V-type proton ATPase subunit S1 (Atp6ap1), Mesocricetus auratus

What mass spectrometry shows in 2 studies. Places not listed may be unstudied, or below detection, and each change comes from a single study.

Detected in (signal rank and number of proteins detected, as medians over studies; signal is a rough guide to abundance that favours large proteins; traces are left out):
inferior colliculus [#890 of 5000 (1 study)]
BHK-21 cells [#1700 of 7000 (1 study)]

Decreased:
hamster BHK-21 fibroblast cells; 4 °C cold exposure vs 37 °C: 1.3x (n=4)